Vitis vinifera VIT_08s0007g06710 – Activator of 90 kDa heat shock protein ATPase-like 1

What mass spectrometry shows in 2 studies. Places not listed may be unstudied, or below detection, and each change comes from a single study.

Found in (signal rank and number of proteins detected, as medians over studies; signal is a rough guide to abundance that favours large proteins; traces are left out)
• leaf petiole (Vitis vinifera with Grapevine red blotch virus); rank 780 of 4000 (1 study)
• leaf petiole; rank 940 of 3900 (1 study)
• berry mesocarp; rank 860 of 1400 (1 study)
• leaf (Vitis vinifera with Grapevine red blotch virus); rank 1600 of 3000 (1 study)
• leaf; rank 1700 of 2900 (1 study)
• young leaf (Vitis vinifera with Grapevine red blotch virus); rank 1700 of 2400 (1 study)